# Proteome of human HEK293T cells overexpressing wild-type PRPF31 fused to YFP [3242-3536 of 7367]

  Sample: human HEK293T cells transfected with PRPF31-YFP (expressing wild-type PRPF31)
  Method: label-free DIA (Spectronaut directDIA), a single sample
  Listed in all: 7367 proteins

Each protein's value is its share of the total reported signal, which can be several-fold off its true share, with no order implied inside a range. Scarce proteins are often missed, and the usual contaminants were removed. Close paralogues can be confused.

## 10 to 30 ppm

| gene | description |
| --- | --- |
| ABRAXAS2 | BRISC complex subunit Abraxas 2 |
| ACBD6 | Acyl-CoA-binding domain-containing protein 6 |
| ACBD7 | Acyl-CoA-binding domain-containing protein 7 |
| ACYP2 | Acylphosphatase-2 |
| ADPGK | ADP-dependent glucokinase |
| AGO1 | Protein argonaute-1 |
| AGPAT1 | 1-acyl-sn-glycerol-3-phosphate acyltransferase alpha |
| AHCYL2 | Adenosylhomocysteinase 3 |
| AIDA | Axin interactor, dorsalization-associated protein |
| ANAPC1 | Anaphase-promoting complex subunit 1 |
| ANAPC2 | Anaphase-promoting complex subunit 2 |
| ANKRD10 | Ankyrin repeat domain-containing protein 10 |
| ANXA4 | Annexin A4 |
| ARFGAP2 | ADP-ribosylation factor GTPase-activating protein 2 |
| ARFIP2 | Arfaptin-2 |
| ATP5MF | ATP synthase F(0) complex subunit f, mitochondrial |
| ATRX | Transcriptional regulator ATRX |
| B4GAT1 | Beta-1,4-glucuronyltransferase 1 |
| BABAM2 | BRISC and BRCA1-A complex member 2 |
| BAG3 | BAG family molecular chaperone regulator 3 |
| BAK1 | Bcl-2 homologous antagonist/killer |
| BASP1 | Brain acid soluble protein 1 |
| BAZ2A | Bromodomain adjacent to zinc finger domain protein 2A |
| BCL10 | B-cell lymphoma/leukemia 10 |
| BOD1 | Biorientation of chromosomes in cell division protein 1 |
| BPHL | Serine hydrolase BPHL |
| BRD3 | Bromodomain-containing protein 3 |
| C19orf47 | Uncharacterized protein C19orf47 |
| CAP2 | Adenylyl cyclase-associated protein 2 |
| CBLL1 | E3 ubiquitin-protein ligase Hakai |
| CCDC134 | Coiled-coil domain-containing protein 134 |
| CCDC51 | Mitochondrial potassium channel |
| CD59 | CD59 glycoprotein |
| CDC42BPA | Serine/threonine-protein kinase MRCK alpha |
| CDCA8 | Borealin |
| CDK12 | Cyclin-dependent kinase 12 |
| CDKAL1 | Threonylcarbamoyladenosine tRNA methylthiotransferase |
| CFAP45 | Cilia- and flagella-associated protein 45 |
| CHAC2 | Glutathione-specific gamma-glutamylcyclotransferase 2 |
| CHMP3 | Charged multivesicular body protein 3 |
| CIAO2A | Cytosolic iron-sulfur assembly component 2A |
| CIP2A | Protein CIP2A |
| CLASP1 | CLIP-associating protein 1 |
| CLNS1A | Methylosome subunit pICln |
| COG6 | Conserved oligomeric Golgi complex subunit 6 |
| COG7 | Conserved oligomeric Golgi complex subunit 7 |
| COG8 | Conserved oligomeric Golgi complex subunit 8 |
| COMMD2 | COMM domain-containing protein 2 |
| COMMD8 | COMM domain-containing protein 8 |
| COX19 | Cytochrome c oxidase assembly protein COX19 |
| CRLF3 | Cytokine receptor-like factor 3 |
| CRMP1 | Dihydropyrimidinase-related protein 1 |
| CRYZL1 | Quinone oxidoreductase-like protein 1 |
| CYB5B | Cytochrome b5 type B |
| CYFIP2 | Cytoplasmic FMR1-interacting protein 2 |
| DACH1 | Dachshund homolog 1 |
| DCP1A | mRNA-decapping enzyme 1A |
| DDA1 | DET1- and DDB1-associated protein 1 |
| DHX40 | Probable ATP-dependent RNA helicase DHX40 |
| DNAJB12 | DnaJ homolog subfamily B member 12 |
| DNAJC21 | DnaJ homolog subfamily C member 21 |
| DOHH | Deoxyhypusine hydroxylase |
| DPH2 | 2-(3-amino-3-carboxypropyl)histidine synthase subunit 2 |
| DTL | Denticleless protein homolog |
| DTWD2 | tRNA-uridine aminocarboxypropyltransferase 2 |
| EARS2 | Nondiscriminating glutamyl-tRNA synthetase EARS2, mitochondrial |
| EGLN1 | Egl nine homolog 1 |
| EIF1 | Eukaryotic translation initiation factor 1 |
| EIF1AD | Probable RNA-binding protein EIF1AD |
| EIPR1 | EARP and GARP complex-interacting protein 1 |
| EPHA2 | Ephrin type-A receptor 2 |
| ERBIN | Erbin |
| ERC1 | ELKS/Rab6-interacting/CAST family member 1 |
| ERCC2 | General transcription and DNA repair factor IIH helicase subunit XPD |
| ETFDH | Electron transfer flavoprotein-ubiquinone oxidoreductase, mitochondrial |
| EYA3 | Protein phosphatase EYA3 |
| FADS2 | Acyl-CoA 6-desaturase |
| FAH | Fumarylacetoacetase |
| FAM111B | Serine protease FAM111B |
| FCF1 | rRNA-processing protein FCF1 homolog |
| FN3KRP | Ketosamine-3-kinase |
| FOXRED1 | FAD-dependent oxidoreductase domain-containing protein 1 |
| FUCA1 | Tissue alpha-L-fucosidase |
| FUCA2 | Plasma alpha-L-fucosidase |
| GAK | Cyclin-G-associated kinase |
| GALM | Galactose mutarotase |
| GATC | Glutamyl-tRNA(Gln) amidotransferase subunit C, mitochondrial |
| GCFC2 | Intron Large complex component GCFC2 |
| GFUS | GDP-L-fucose synthase |
| GID8 | Glucose-induced degradation protein 8 homolog |
| GINS1 | DNA replication complex GINS protein PSF1 |
| GLB1 | Beta-galactosidase |
| GNE | Bifunctional UDP-N-acetylglucosamine 2-epimerase/N-acetylmannosamine kinase |
| GOLGB1 | Golgin subfamily B member 1 |
| GOLPH3L | Golgi phosphoprotein 3-like |
| GOSR1 | Golgi SNAP receptor complex member 1 |
| GPR89A/GPR89B | Golgi pH regulator A |
| GPSM1 | G-protein-signaling modulator 1 |
| GTPBP10 | GTP-binding protein 10 |
| GTPBP3 | 5-taurinomethyluridine-[tRNA] synthase subunit GTPB3, mitochondrial |
| GYG1 | Glycogenin-1 |
| HAUS1 | HAUS augmin-like complex subunit 1 |
| HAUS4 | HAUS augmin-like complex subunit 4 |
| HAUS5 | HAUS augmin-like complex subunit 5 |
| HAUS6 | HAUS augmin-like complex subunit 6 |
| HAUS8 | HAUS augmin-like complex subunit 8 |
| HCCS | Holocytochrome c-type synthase |
| HELZ | Probable helicase with zinc finger domain |
| HERC2 | E3 ubiquitin-protein ligase HERC2 |
| HERC4 | Probable E3 ubiquitin-protein ligase HERC4 |
| HERC5 | E3 ISG15--protein ligase HERC5 |
| HLA-B | HLA class I histocompatibility antigen, B alpha chain |
| HLTF | Helicase-like transcription factor |
| HSD17B11 | Estradiol 17-beta-dehydrogenase 11 |
| HSDL1 | Inactive hydroxysteroid dehydrogenase-like protein 1 |
| HTT | Huntingtin |
| INF2 | Inverted formin-2 |
| ITPR3 | Inositol 1,4,5-trisphosphate-gated calcium channel ITPR3 |
| KAT7 | Histone acetyltransferase KAT7 |
| KBTBD6 | Kelch repeat and BTB domain-containing protein 6 |
| KDSR | 3-ketodihydrosphingosine reductase |
| KIF3A | Kinesin-like protein KIF3A |
| LAMB1 | Laminin subunit beta-1 |
| LAMC1 | Laminin subunit gamma-1 |
| LAMTOR1 | Ragulator complex protein LAMTOR1 |
| LCMT1 | Leucine carboxyl methyltransferase 1 |
| LLPH | Protein LLP homolog |
| LPCAT2 | Lysophosphatidylcholine acyltransferase 2 |
| LPP | Lipoma-preferred partner |
| LSM14B | Protein LSM14 homolog B |
| LYRM4 | LYR motif-containing protein 4 |
| MAD1L1 | Mitotic spindle assembly checkpoint protein MAD1 |
| MAEA | E3 ubiquitin-protein transferase MAEA |
| MAP2K4 | Dual specificity mitogen-activated protein kinase kinase 4 |
| MAPK15 | Mitogen-activated protein kinase 15 |
| MAPRE3 | Microtubule-associated protein RP/EB family member 3 |
| MEAF6 | Chromatin modification-related protein MEAF6 |
| MED20 | Mediator of RNA polymerase II transcription subunit 20 |
| METTL5 | rRNA N(6)-adenosine-methyltransferase METTL5 |
| MINDY3 | Ubiquitin carboxyl-terminal hydrolase MINDY-3 |
| MIS18A | Protein Mis18-alpha |
| MMAB | Corrinoid adenosyltransferase MMAB |
| MOCS2 | Molybdopterin synthase catalytic subunit |
| MORF4L2 | Mortality factor 4-like protein 2 |
| MPP1 | 55 kDa erythrocyte membrane protein |
| MRPL20 | Large ribosomal subunit protein bL20m |
| MRPL32 | Large ribosomal subunit protein bL32m |
| MRPS18A | Large ribosomal subunit protein mL66 |
| MRPS25 | Small ribosomal subunit protein mS25 |
| MRRF | Ribosome-recycling factor, mitochondrial |
| MSTO1 | Protein misato homolog 1 |
| MT-ND2 | NADH-ubiquinone oxidoreductase chain 2 |
| MTFR2 | Mitochondrial fission regulator 2 |
| MTMR1 | Phosphatidylinositol-3-phosphate phosphatase MTMR1 |
| MTR | Methionine synthase |
| NCKIPSD | NCK-interacting protein with SH3 domain |
| NDUFA6 | NADH dehydrogenase [ubiquinone] 1 alpha subcomplex subunit 6 |
| NDUFB6 | NADH dehydrogenase [ubiquinone] 1 beta subcomplex subunit 6 |
| NECTIN2 | Nectin-2 |
| NEDD4 | E3 ubiquitin-protein ligase NEDD4 |
| NEK9 | Serine/threonine-protein kinase Nek9 |
| NEU1 | Sialidase-1 |
| NHEJ1 | Non-homologous end-joining factor 1 |
| NME7 | Nucleoside diphosphate kinase homolog 7 |
| NOP10 | H/ACA ribonucleoprotein complex subunit 3 |
| NOP9 | Nucleolar protein 9 |
| NR2C2AP | Nuclear receptor 2C2-associated protein |
| NSL1 | Kinetochore-associated protein NSL1 homolog |
| NSMCE3 | Non-structural maintenance of chromosomes element 3 homolog |
| NSUN5 | 28S rRNA (cytosine-C(5))-methyltransferase |
| NUDT2 | Bis(5'-nucleosyl)-tetraphosphatase [asymmetrical] |
| OSTF1 | Osteoclast-stimulating factor 1 |
| OTULINL | Inactive ubiquitin thioesterase OTULINL |
| OXA1L | Mitochondrial inner membrane protein OXA1L |
| PAAF1 | Proteasomal ATPase-associated factor 1 |
| PAK1 | Serine/threonine-protein kinase PAK 1 |
| PCCA | Propionyl-CoA carboxylase alpha chain, mitochondrial |
| PCYOX1L | Prenylcysteine oxidase 1-like |
| PCYT2 | Ethanolamine-phosphate cytidylyltransferase |
| PDCL | Phosducin-like protein |
| PEX19 | Peroxisomal biogenesis factor 19 |
| PHC2 | Polyhomeotic-like protein 2 |
| PHKG2 | Phosphorylase b kinase gamma catalytic chain, liver/testis isoform |
| PIGT | GPI-anchor transamidase component PIGT |
| PITPNA | Phosphatidylinositol transfer protein alpha isoform |
| PLGRKT | Plasminogen receptor (KT) |
| PLK1 | Serine/threonine-protein kinase PLK1 |
| PMM1 | Phosphomannomutase 1 |
| POLR1F | DNA-directed RNA polymerase I subunit RPA43 |
| POLR2F | DNA-directed RNA polymerases I, II, and III subunit RPABC2 |
| POU2F1 | POU domain, class 2, transcription factor 1 |
| PPP2R1B | Serine/threonine-protein phosphatase 2A 65 kDa regulatory subunit A beta isoform |
| PPP3R1 | Calcineurin subunit B type 1 |
| PPP6R1 | Serine/threonine-protein phosphatase 6 regulatory subunit 1 |
| PRKCD | Protein kinase C delta type |
| PRPF18 | Pre-mRNA-splicing factor 18 |
| PRPF39 | Pre-mRNA-processing factor 39 |
| PTGFRN | Prostaglandin F2 receptor negative regulator |
| PYROXD1 | Pyridine nucleotide-disulfide oxidoreductase domain-containing protein 1 |
| QRSL1 | Glutamyl-tRNA(Gln) amidotransferase subunit A, mitochondrial |
| RAB12 | Ras-related protein Rab-12 |
| RABEP1 | Rab GTPase-binding effector protein 1 |
| RANBP9 | Ran-binding protein 9 |
| RARS2 | Probable arginine--tRNA ligase, mitochondrial |
| RBM15B | Putative RNA-binding protein 15B |
| REEP4 | Receptor expression-enhancing protein 4 |
| RFT1 | Man(5)GlcNAc(2)-PP-dolichol translocation protein RFT1 |
| RFX1 | MHC class II regulatory factor RFX1 |
| RHOT1 | Mitochondrial Rho GTPase 1 |
| RING1 | E3 ubiquitin-protein ligase RING1 |
| RMDN1 | Regulator of microtubule dynamics protein 1 |
| RNF181 | E3 ubiquitin-protein ligase RNF181 |
| RPP25L | Ribonuclease P protein subunit p25-like protein |
| RPP40 | Ribonuclease P protein subunit p40 |
| RPS6KA1 | Ribosomal protein S6 kinase alpha-1 |
| RPS6KB1 | Ribosomal protein S6 kinase beta-1 |
| RPUSD2 | Pseudouridylate synthase RPUSD2 |
| RUFY1 | RUN and FYVE domain-containing protein 1 |
| SAMD1 | Sterile alpha motif domain-containing protein 1 |
| SAP30 | Histone deacetylase complex subunit SAP30 |
| SCLY | Selenocysteine lyase |
| SCYL1 | N-terminal kinase-like protein |
| SFXN4 | Sideroflexin-4 |
| SGPL1 | Sphingosine-1-phosphate lyase 1 |
| SKA3 | Spindle and kinetochore-associated protein 3 |
| SLAIN2 | SLAIN motif-containing protein 2 |
| SLC6A15 | Sodium-dependent neutral amino acid transporter B(0)AT2 |
| SMAP | Small acidic protein |
| SMAP2 | Stromal membrane-associated protein 2 |
| SNAP29 | Synaptosomal-associated protein 29 |
| SNF8 | Vacuolar-sorting protein SNF8 |
| SNX17 | Sorting nexin-17 |
| SOAT1 | Sterol O-acyltransferase 1 |
| SORT1 | Sortilin |
| SOS1 | Son of sevenless homolog 1 |
| SS18 | Protein SSXT |
| STAU2 | Double-stranded RNA-binding protein Staufen homolog 2 |
| SURF1 | Surfeit locus protein 1 |
| SURF2 | Surfeit locus protein 2 |
| SUZ12 | Polycomb protein SUZ12 |
| SZRD1 | SUZ RNA-binding domain-containing |
| TACC1 | Transforming acidic coiled-coil-containing protein 1 |
| TACC3 | Transforming acidic coiled-coil-containing protein 3 |
| TAOK1 | Serine/threonine-protein kinase TAO1 |
| TATDN1 | Deoxyribonuclease TATDN1 |
| TBK1 | Serine/threonine-protein kinase TBK1 |
| TBL2 | Transducin beta-like protein 2 |
| TERF2 | Telomeric repeat-binding factor 2 |
| TEX264 | Testis-expressed protein 264 |
| TFB1M | Dimethyladenosine transferase 1, mitochondrial |
| TFB2M | Dimethyladenosine transferase 2, mitochondrial |
| THG1L | Probable tRNA(His) guanylyltransferase |
| TIMM9 | Mitochondrial import inner membrane translocase subunit Tim9 |
| TJP2 | Tight junction protein 2 |
| TMEM106B | Transmembrane protein 106B |
| TMEM115 | Transmembrane protein 115 |
| TMEM205 | Transmembrane protein 205 |
| TMEM209 | Transmembrane protein 209 |
| TOX4 | TOX high mobility group box family member 4 |
| TP53BP2 | Apoptosis-stimulating of p53 protein 2 |
| TPRKB | EKC/KEOPS complex subunit TPRKB |
| TRAM1 | Translocating chain-associated membrane protein 1 |
| TRAPPC2L | Trafficking protein particle complex subunit 2-like protein |
| TRIM24 | Transcription intermediary factor 1-alpha |
| TSC22D4 | TSC22 domain family protein 4 |
| TTC19 | Tetratricopeptide repeat protein 19, mitochondrial |
| TXNRD2 | Thioredoxin reductase 2, mitochondrial |
| UBE2H | Ubiquitin-conjugating enzyme E2 H |
| UBE2Q2 | Ubiquitin-conjugating enzyme E2 Q2 |
| UBL7 | Ubiquitin-like protein 7 |
| UBXN4 | UBX domain-containing protein 4 |
| UFSP2 | Ufm1-specific protease 2 |
| UQCC2 | Ubiquinol-cytochrome c reductase complex assembly factor 2 |
| UQCRQ | Cytochrome b-c1 complex subunit 8 |
| USP36 | Ubiquitin carboxyl-terminal hydrolase 36 |
| USP47 | Ubiquitin carboxyl-terminal hydrolase 47 |
| UTRN | Utrophin |
| VEZF1 | Vascular endothelial zinc finger 1 |
| VIRMA | Protein virilizer homolog |
| VWA8 | von Willebrand factor A domain-containing protein 8 |
| WASHC5 | WASH complex subunit 5 |
| WDCP | WD repeat and coiled-coil-containing protein |
| WDHD1 | WD repeat and HMG-box DNA-binding protein 1 |
| WDR41 | WD repeat-containing protein 41 |
| WTAP | Pre-mRNA-splicing regulator WTAP |
| YAF2 | YY1-associated factor 2 |
| YIF1B | Protein YIF1B |
| ZFPL1 | Zinc finger protein-like 1 |
| ZKSCAN8 | Zinc finger protein with KRAB and SCAN domains 8 |
| ZMIZ1 | Zinc finger MIZ domain-containing protein 1 |
| ZMYND8 | MYND-type zinc finger-containing chromatin reader ZMYND8 |
| ZNF140 | Zinc finger protein 140 |
| ZNF280C | Zinc finger protein 280C |
| ZNF787 | Zinc finger protein 787 |
| ZNG1A | Zinc-regulated GTPase metalloprotein activator 1A |